## ltl FI03225p in Drosophila melanogaster [Q9VS84]

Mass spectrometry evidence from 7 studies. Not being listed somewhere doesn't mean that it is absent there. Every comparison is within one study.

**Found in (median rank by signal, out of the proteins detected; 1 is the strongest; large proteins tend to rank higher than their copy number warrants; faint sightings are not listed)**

• prepupa: #1600 of 6900 (1 study)
• head: #2300 of 5300 (3 studies, 1900 to 2600)
• larva: #2800 of 5100 (2 studies, 2200 to 3500)

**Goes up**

• salm knockdown vs wild type, in indirect flight muscles of adult Drosophila melanogaster: 2.6x (n=2)

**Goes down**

• RpS3 heterozygous mutant vs wild type, in wing imaginal discs of third-instar larvae of Drosophila melanogaster: 1.9x (n=3)

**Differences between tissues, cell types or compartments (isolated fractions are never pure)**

• jump muscle vs flight muscle, in Drosophila melanogaster: 1.5x higher (n=2)